# Rattus norvegicus Collagen alpha-5(VI) chain (Col6a5) [A0A0G2JTX7]

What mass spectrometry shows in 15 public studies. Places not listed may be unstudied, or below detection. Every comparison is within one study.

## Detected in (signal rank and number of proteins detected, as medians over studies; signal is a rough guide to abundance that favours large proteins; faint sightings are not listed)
  biotube graft | rank 31 of 1600 (1 study)
  colon | rank 70 of 1800 (1 study)
  prostate | rank 140 of 3900 (1 study)
  lung | rank 660 of 7600 (2 studies, 310 to 1000)
  ovary | rank 630 of 2400 (1 study)
  testis | rank 880 of 4400 (2 studies, 460 to 1300)
  skeletal muscle | rank 1800 of 3400 (1 study)
  neurointermediate lobe of pituitary | rank 2700 of 7400 (2 studies, 2300 to 3000)
  liver | rank 2200 of 4100 (3 studies, 2000 to 3900)
  kidney | rank 2700 of 5300 (2 studies, 730 to 4700)
  glomerulus | rank 4000 of 6200 (1 study)

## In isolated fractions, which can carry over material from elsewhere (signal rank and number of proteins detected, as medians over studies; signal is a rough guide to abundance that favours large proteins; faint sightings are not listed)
  spleen, extracellular matrix extract | rank 27 of 480 (1 study)

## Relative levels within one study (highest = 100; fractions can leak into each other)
  lung 100, testis 20, skeletal muscle 12, kidney 3

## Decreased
  TNBS-induced ulcerative colitis vs untreated control [colon tissue of rats]: 1.9-fold (n=3)

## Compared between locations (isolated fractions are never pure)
  kidney vs liver [Rattus norvegicus]: quantified only in kidney (n=3)
  lung vs kidney [Rattus norvegicus]: 28-fold higher (n=4)
  leg muscle vs kidney [Rattus norvegicus]: 3.8-fold higher (n=4)
  testis vs kidney [Rattus norvegicus]: 6-fold higher (n=4)